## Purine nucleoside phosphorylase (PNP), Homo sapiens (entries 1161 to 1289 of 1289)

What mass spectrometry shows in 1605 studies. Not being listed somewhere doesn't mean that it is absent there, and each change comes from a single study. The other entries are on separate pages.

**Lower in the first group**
HNF4A DNA-binding domain deletion vs wild type, at day 9 [hepatic progenitor cells (day 9 of differentiation) derived from human embryonic stem cells]: 3.7-fold (n=4)
HNF4A SUMO consensus motif mutant (K365R, D367A) vs wild type, at day 9 [hepatic progenitor cells (day 9 of differentiation) derived from human embryonic stem cells]: 1.7-fold (n=4)
HNF4A DNA-binding domain deletion vs wild type, at day 16 [immature hepatocytes (day 16 of differentiation) derived from human embryonic stem cells]: 1.8-fold (n=4)
testosterone, follistatin and myokine cocktail combined vs untreated [human embryonic stem cell-derived skeletal muscle myotubes (GENEA016 line) differentiated in culture]: 2-fold (n=3)
follistatin vs untreated [human embryonic stem cell-derived skeletal muscle myotubes (GENEA016 line) differentiated in culture]: 1.9-fold (n=3)
MG132 (from 2 h after infection) vs no MG132, in vaccinia virus infection at 12 h [human HFFF-TERT fibroblasts]: 1.3-fold (n=3)
Ngn2-induced neurons (18 days) vs hiPSCs [human hiPSC-derived Ngn2-induced neurons vs human hiPSCs]: 4.9-fold (n=2)
day 2 vs day 0 of neuronal differentiation [H9 human embryonic stem cells differentiating into induced neurons by NGN2 induction]: 1.7-fold (n=2)
day 4 vs day 0 of neuronal differentiation [H9 human embryonic stem cells differentiating into induced neurons by NGN2 induction]: 2.5-fold (n=2)
day 6 vs day 0 of neuronal differentiation [H9 human embryonic stem cells differentiating into induced neurons by NGN2 induction]: 3.1-fold (n=2)
day 8 vs day 0 of neuronal differentiation [H9 human embryonic stem cells differentiating into induced neurons by NGN2 induction]: 3.6-fold (n=2); this study has 2 more such comparisons
day 15 vs day 9 of differentiation [human iPSC-derived NGN2-induced glial-free excitatory neurons (igNeurons) differentiated from iPSCs]: 1.9-fold (n=3)
day 40 neurons vs undifferentiated iPSCs [human iPSC-derived NGN2-induced glial-free excitatory neurons (igNeurons) differentiated from iPSCs]: 2.4-fold (n=3)
day 7 of neuronal induction vs undifferentiated iPSCs [human iPSC-derived cells carrying doxycycline-inducible NGN2, cultured feeder-free]: 2.2-fold (n=3)
day 14 of neuronal induction vs undifferentiated iPSCs [human iPSC-derived cells carrying doxycycline-inducible NGN2, cultured feeder-free]: 4.4-fold (n=3)
day 60 vs day 5 of maturation, wild type [human iPSC-derived cardiomyocytes]: 4.1-fold (n=3)
day 60 vs day 5 of maturation, cTnC D65A mutant [human iPSC-derived cardiomyocytes]: 2.3-fold (n=3)
day 3 of neuronal differentiation vs undifferentiated iPSCs [human KOLF2.1J iPSCs differentiated into neurons in culture]: 1.9-fold (n=5)
day 7 of neuronal differentiation vs undifferentiated iPSCs [human KOLF2.1J iPSCs differentiated into neurons in culture]: 3-fold (n=5)
day 10 of neuronal differentiation vs undifferentiated iPSCs [human KOLF2.1J iPSCs differentiated into neurons in culture]: 3.3-fold (n=5)
day 14 of neuronal differentiation vs undifferentiated iPSCs [human KOLF2.1J iPSCs differentiated into neurons in culture]: 4.4-fold (n=5); this study has 2 more such comparisons
day 3 vs day 0 of doxycycline-induced NGN3 differentiation [human NGN3-inducible iPSC-derived neurons (NGN3m line) differentiated in culture]: 2.1-fold (n=3)
day 5 vs day 0 of doxycycline-induced NGN3 differentiation [human NGN3-inducible iPSC-derived neurons (NGN3m line) differentiated in culture]: 4.1-fold (n=3)
day 5 vs day 3 of doxycycline-induced NGN3 differentiation [human NGN3-inducible iPSC-derived neurons (NGN3m line) differentiated in culture]: 1.8-fold (n=3)
day 7 of differentiation vs day 0 iPSCs [human Ff-I01 iPSCs differentiated into hepatocyte-like cells in 2D culture]: 1.8-fold (n=3)
day 9 of differentiation vs day 0 iPSCs [human Ff-I01 iPSCs differentiated into hepatocyte-like cells in 2D culture]: 2.5-fold (n=3)
day 11 of differentiation vs day 0 iPSCs [human Ff-I01 iPSCs differentiated into hepatocyte-like cells in 2D culture]: 2.3-fold (n=3)
day 17 of differentiation vs day 0 iPSCs [human Ff-I01 iPSCs differentiated into hepatocyte-like cells in 2D culture]: 1.8-fold (n=2)
chromophobe renal cell carcinoma tumour vs adjacent healthy kidney tissue [adjacent non-tumour kidney tissue from patients with chromophobe renal cell carcinoma]: 2.9-fold (n=10)
polyomavirus BK nephropathy vs stable graft function control [formalin-fixed paraffin-embedded kidney transplant biopsies from patients]: 3.3-fold (n=5, technical repeats)
differentiation day 2 (48 h) vs proliferating myoblasts (day -1) [immortalized human KM155C25 skeletal muscle satellite cells]: 1.5-fold (n=3)
differentiation day 3 (72 h) vs proliferating myoblasts (day -1) [immortalized human KM155C25 skeletal muscle satellite cells]: 1.7-fold (n=3)
differentiation day 4 (96 h) vs proliferating myoblasts (day -1) [immortalized human KM155C25 skeletal muscle satellite cells]: 1.9-fold (n=3)
hepatocellular carcinoma tumor vs adjacent non-tumor tissue [liver tissue from patients with hepatocellular carcinoma]: 2.5-fold (n=124)
severe alcohol-related hepatitis vs healthy liver [RIPA-soluble protein fraction of human liver tissue]: 1.5-fold (n=11)
10 nM R1881 vs ethanol vehicle [human LNCaP cells grown in charcoal-stripped serum medium]: 1.5-fold (n=3)
day 15 of differentiation vs day 0, wild type [human LUHMES cells differentiated towards neurons in culture]: 2.1-fold (n=3)
M1 macrophages vs monocytes [monocyte-derived myeloid cells from healthy human blood donors vs monocytes from healthy human blood donors]: 2.2-fold (n=3)
M2 macrophages vs monocytes [monocyte-derived myeloid cells from healthy human blood donors vs monocytes from healthy human blood donors]: 2.3-fold (n=3)
fixed for 24 h (1) vs fresh [single human MDA cells]: 2.1-fold (n=19)
MDA-MB-231 triple-negative breast cancer cells vs non-tumorigenic MCF-10A cells [human MDA-MB-231 breast cancer cells vs human MCF-10A breast epithelial cells]: 2.3-fold (n=9)
radioresistant vs parental (radiosensitive) [human MDA-MB-231 triple-negative breast cancer cells]: 2.3-fold (n=3)
PMA (96 h) vs untreated [human MO3.13 oligodendroglial cell line]: 1.6-fold (n=3)
day 10 vs day 1 of differentiation, without IGF1 [primary human myotubes differentiated in culture from skeletal muscle myoblasts in serum-free medium]: 2.7-fold (n=4)
day 10 vs day 1 of differentiation, with IGF1 [primary human myotubes differentiated in culture from skeletal muscle myoblasts in serum-free medium]: 3.7-fold (n=4)
neural progenitor cells vs pluripotent stem cells [neural progenitor cells differentiated from human induced pluripotent stem cells vs human induced pluripotent stem cells]: 2.2-fold (n=6)
day 21 neural stem cells vs day 0 iPSCs [3D neural stem cell spheroids derived from human SBAD2 iPSCs by neural induction vs human SBAD2 induced pluripotent stem cells]: 3-fold (n=5)
sotorasib (3 days) vs DMSO [human pancreatic ductal adenocarcinoma cells]: 1.6-fold (n=3)
sotorasib (5 days) vs DMSO [human pancreatic ductal adenocarcinoma cells]: 1.6-fold (n=3)
long-term zinc treatment vs untreated [human PC-3 prostate cancer cells]: 2.4-fold (n=3)
STAU1 knockdown vs control [human RD embryonal rhabdomyosarcoma cells]: 2.5-fold (n=3)
blood frozen at -80 °C for 21 days vs fresh, extruded vesicles [erythrocyte membrane vesicles extruded from ghosts of human donor erythrocytes]: 75-fold (n=3)
blood frozen at -80 °C for 21 days vs fresh, ultracentrifuged vesicles [erythrocyte membrane vesicles from human donor erythrocytes, purified by ultracentrifugation on a citrate cushion]: 26-fold (n=3)
day 3 vs day 0 of neuronal induction, 2D culture [human ReNcell neural stem cells differentiated into neurons]: 1.6-fold (n=2)
day 8 vs day 0 of neuronal induction, 2D culture [human ReNcell neural stem cells differentiated into neurons]: 1.4-fold (n=2)
miR-497-5p mimic vs negative control mimic [human RKO colorectal cancer cells]: 1.7-fold (n=3)
retinoic acid (7 days) vs vehicle [human SH-SY5Y neuroblastoma cells]: 1.8-fold (n=3)
differentiated vs undifferentiated, wild type [human SH-SY5Y neuroblastoma cells]: 2.5-fold (n=3)
heterozygous USP7 knockout vs wild type, differentiated [human SH-SY5Y neuroblastoma cells]: 2-fold (n=3)
retinoic acid in 10% FBS for 6 days vs undifferentiated [human SH-SY5Y neuroblastoma cells]: 2.3-fold (n=3)
retinoic acid in 3% FBS for 6 days vs undifferentiated [human SH-SY5Y neuroblastoma cells]: 1.9-fold (n=3)
500 nM decitabine vs untreated [human SKOV3-IP1 ovarian cancer cells]: 4.4-fold (n=3)
8 days vs 0 min of differentiation [human pluripotent stem cells differentiating into cerebral organoids]: 1.4-fold (n=4)
MZ1-resistant vs parental [human SUM159 breast cancer cells]: 1.7-fold (n=4)
oxaliplatin vs untreated, both with scramble siRNA [human SW620 colorectal cancer cells]: 1.9-fold (n=3)
oxaliplatin vs untreated, both with OGT knockdown [human SW620 colorectal cancer cells]: 1.8-fold (n=3)
day 90 vs day 60 [intact dorsal forebrain-enriched telencephalic organoids grown from human H9 embryonic stem cells]: 1.4-fold (n=3)
2% DMSO vs N2B27 medium without DMSO [human naive pluripotent stem cells differentiated in 2D culture toward trophectoderm]: 1.6-fold
TNF plus Smac mimetic plus IDN-6556 (7 h) vs untreated [culture supernatant of human U937 cells]: 1.7-fold (n=4)
DON vs untreated [human U937 promonocytic cells]: 1.4-fold (n=3)
TA shRNA knockdown vs no knockdown, both with doxycycline for 9 days [human WaGa Merkel cell carcinoma cells]: 1.5-fold (n=3)

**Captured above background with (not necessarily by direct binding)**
FLAG-AK2 pull-down vs empty vector pull-down, both SDA crosslinked in cells [anti-FLAG pull-downs from human 293 cells transfected with FLAG-AK2 vs anti-FLAG pull-downs from human 293 cells transfected with empty vector]: 2.4-fold (n=3)
CD9-TurboID vs cytosolic TurboID, 30 min biotin [streptavidin pull-downs of biotinylated proteins from CD9-knockout human A549 lung epithelial cells]: quantified only in CD9 uninfected 30 min (n=3)
CD9-TurboID vs cytosolic TurboID, 60 min biotin [streptavidin pull-downs of biotinylated proteins from CD9-knockout human A549 lung epithelial cells]: quantified only in CD9 uninfected 60 min (n=3)
BirA-ADAR1 p110 vs BirA-GFP, both poly(I:C) treated [BioID proximity-labeling pull-downs from human Flp-In T-REx 293 cells]: quantified only in p110 poly(I:C) (n=3)
PSMA4-BirA* pull-down vs BirA* alone [streptavidin pull-downs from human HEK293T (Flp-In T-REx 293) cells with tetracycline-induced expression of the biotin ligase BirA*, grown with biotin]: 2.5-fold (n=4)
probe OXS008450 (5 uM) pull-down vs DMSO vehicle [photo-affinity probe pull-downs from human HL-60 cells]: quantified only in Probe (n=3)
673A-Ald probe pull-down vs DMSO no-probe control [streptavidin pull-downs from human cells with doxycycline-induced NRAS Q61R expression after 14 days of senescence induction]: 2.4-fold (n=4)

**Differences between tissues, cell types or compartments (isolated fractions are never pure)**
embryonal carcinoma cells vs foreskin fibroblasts [Homo sapiens]: 3.4-fold higher (n=3)
primary adipocytes vs stromal vascular fraction [Homo sapiens]: 4.6-fold lower (n=7)
density fraction 4 (endo-lysosomal-enriched EVs) vs fraction 1 (plasma membrane-enriched EVs) [extracellular vesicles isolated by density gradient from postmortem brain tissue of individuals with Alzheimer's disease]: 2.1-fold lower (n=8)
density fraction 8 vs fraction 1 [extracellular vesicles isolated by density gradient from postmortem brain tissue of individuals with Alzheimer's disease]: 2.3-fold lower (n=5)
immune-enriched vs tumor-enriched cellular neighborhood [archival FFPE triple-negative breast cancer tissue, laser-microdissected cellular neighborhoods]: 3.5-fold higher (n=4)
MAIT cells vs non-MAIT CD3+ T cells [FACS-sorted T cell populations from peripheral blood of healthy adult volunteers]: 2.2-fold higher (n=3)
MAIT cells vs non-MAIT CD8+ T cells [FACS-sorted T cell populations from peripheral blood of healthy adult volunteers]: 2.1-fold higher (n=3)
nucleus vs cytosol, resting cells [Homo sapiens CD4+ T cells]: 4.2-fold lower (n=3)
membrane/organelle fraction vs cytosol, resting cells [Homo sapiens CD4+ T cells]: 3.6-fold lower (n=3)
CD8+ T cells vs B cells [Homo sapiens]: 1.7-fold higher (n=4)
nucleus vs cytoplasm in mock-infected cells [Homo sapiens cultured cells]: 6.8-fold lower (n=4)
exomeres vs extracellular vesicle pellet, 2D culture [conditioned medium of human DiFi colorectal cancer cells]: 11-fold higher (n=3)
supermeres vs extracellular vesicle pellet, 2D culture [conditioned medium of human DiFi colorectal cancer cells]: 18-fold higher (n=3)
exomeres vs extracellular vesicle pellet, 3D culture [conditioned medium of human DiFi colorectal cancer cells]: 2.6-fold higher (n=3)
supermeres vs extracellular vesicle pellet, 3D culture [conditioned medium of human DiFi colorectal cancer cells]: 2.8-fold higher (n=3)
embryonic stem cells vs foreskin fibroblasts [Homo sapiens]: 2.4-fold higher (n=3)
fibroblasts vs embryonic stem cells [Homo sapiens]: 2-fold lower (n=3)
fibroblastic foci vs IPF alveoli [laser-capture microdissected formalin-fixed lung tissue from humans]: 2.8-fold lower (n=12)
nuclear vs cytoplasmic fraction, mock-infected [Homo sapiens foreskin fibroblasts]: 7-fold lower (n=3)
tumor cell regions vs cancer-associated fibroblast regions [Homo sapiens]: 2-fold higher (n=3)
HBMEC/ciB vs hCMEC/D3 plasma membrane [Homo sapiens plasma membrane]: 3.1-fold higher (n=3)
immortalized HCMEC/D3 cells vs primary HBMVEC [Homo sapiens]: 4.3-fold lower (n=3)
nuclear fraction vs cytoplasmic fraction [Homo sapiens HEK293F cells]: 4.7-fold lower (n=4)
hepatic stellate cells vs hepatocytes [Homo sapiens]: 4-fold lower (n=3)
HepG2 cells vs PH5CH hepatocytes [Homo sapiens]: 1.9-fold higher (n=3)
HT-29 cells vs iPSCs [Homo sapiens]: 1.5-fold higher (n=3)
HUVECs vs iPSCs [Homo sapiens]: 11-fold higher (n=3)
neurites vs somata, wild-type ZNF804A [Homo sapiens iPSC-derived cortical neurons]: 3.9-fold higher (n=5)
KURAMOCHI vs OVSAHO cells [Homo sapiens]: 1.8-fold higher (n=6)
KURAMOCHI vs NIHOVCAR3 cells [Homo sapiens]: 1.8-fold lower (n=6)
MoVes vs small EVs [extracellular vesicles from human MDA-MB-231 breast cancer cells]: 4-fold higher (n=3)
nucleus vs whole cell input [human neural stem cells]: 2.8-fold lower (n=4)
nucleus vs cytosol [human neural stem cells]: 3.3-fold lower (n=4)
hSYN1::dTomato+ neurons vs SOX2::EGFP+ progenitors at day 40 [Homo sapiens]: 1.4-fold lower (n=3)
hSYN1::dTomato+ neurons vs SOX2::EGFP+ progenitors at day 90 [Homo sapiens]: 1.4-fold lower (n=3)
hSYN1::dTomato+ neurons vs SOX2::EGFP+ progenitors at day 120 [Homo sapiens]: 1.5-fold lower (n=3)
ductal organoids vs exocrine tissue [Homo sapiens]: 3.1-fold higher (n=2)
islets vs exocrine tissue, non-pregnant [Homo sapiens]: 1.7-fold lower (n=6)
red blood cells vs dermal interstitial fluid [Homo sapiens]: 33-fold higher (n=5)
regulatory T cells vs conventional CD4+ T cells [Homo sapiens]: 1.9-fold lower (n=3)
RKO cells vs iPSCs [Homo sapiens]: 2.1-fold higher (n=3)
subacromial bursa vs supraspinatus tendon [Homo sapiens]: 1.6-fold higher (n=7)
small extracellular vesicles vs cell lysate [human SW480 colorectal cancer cells]: 2.1-fold higher (n=3)
large extracellular vesicles vs cell lysate [human SW480 colorectal cancer cells]: 2.1-fold higher (n=3)
visceral vs subcutaneous adipose tissue [Homo sapiens]: 2.4-fold lower (n=32)

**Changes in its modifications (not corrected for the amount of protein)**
K179 acetylation (P00491): KANSL2 knockout vs wild type [human JJN3 multiple myeloma cells]: 1.5-fold higher (n=4)
K254 acetylation (P00491): HDAC3 knockout with catalytically inactive HDAC3 vs wild type [human HAP1 cells]: 1.6-fold lower (n=3)
S289 phosphorylation (P00491): orthochromatic stage vs polychromatophilic stage [FACS-sorted erythroid cells from in vitro differentiation of human CD34+ hematopoietic stem and progenitor cells]: 10-fold higher (n=4)
S33 phosphorylation (P00491): 10% serum (10 min) vs untreated [human cardiac myocytes (HCM) in culture]: 1.7-fold lower (n=4)
S33 phosphorylation (P00491): 10% serum (10 min) vs untreated [human DLD-1 cells]: 16-fold lower (n=4)
T169 phosphorylation (P00491): 10% serum (10 min) vs untreated [human cardiac myocytes (HCM) in culture]: 4-fold lower (n=4)